## SMC3 – Structural maintenance of chromosomes protein 3, Bos taurus

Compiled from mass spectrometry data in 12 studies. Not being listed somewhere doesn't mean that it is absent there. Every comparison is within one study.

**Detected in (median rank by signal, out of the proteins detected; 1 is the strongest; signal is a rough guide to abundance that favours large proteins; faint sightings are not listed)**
- arcuate nucleus	no. 480 of 4300 (1 study)
- 4-6 cell embryo	no. 300 of 1600 (1 study)
- MDBK cells	no. 480 of 3100 (1 study)
- MDBK cells (Bos taurus with Caprine alphaherpesvirus 1)	no. 510 of 3100 (1 study)
- testis	no. 650 of 4400 (1 study)
- 8-12 cell embryo	no. 440 of 1600 (1 study)
- milk somatic cells	no. 440 of 1500 (1 study)
- anterior pituitary	no. 820 of 3800 (1 study)
- blastocyst	no. 640 of 2200 (2 studies, 300 to 980)
- rumen epithelium	no. 900 of 3000 (1 study)
- myoblasts	no. 1400 of 4800 (1 study)
- embryo	no. 1000 of 1700 (1 study)
- kidney	no. 2300 of 5200 (1 study)
- granulosa cells	no. 2600 of 4100 (1 study)